## GRIN2D – Glutamate receptor ionotropic, NMDA 2D, Homo sapiens

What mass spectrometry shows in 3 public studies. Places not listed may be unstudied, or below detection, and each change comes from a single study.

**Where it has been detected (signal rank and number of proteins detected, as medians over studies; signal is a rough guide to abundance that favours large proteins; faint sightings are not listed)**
* SiHa cells (Homo sapiens with Human papillomavirus type 16) — rank 1300 of 3900 (1 study)
* HUVEC — rank 3400 of 6500 (1 study)

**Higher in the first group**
* vvDD-IL2 vaccinia virus infection vs mock [human PANC-1 pancreatic carcinoma cells]: 1.3× (n=4)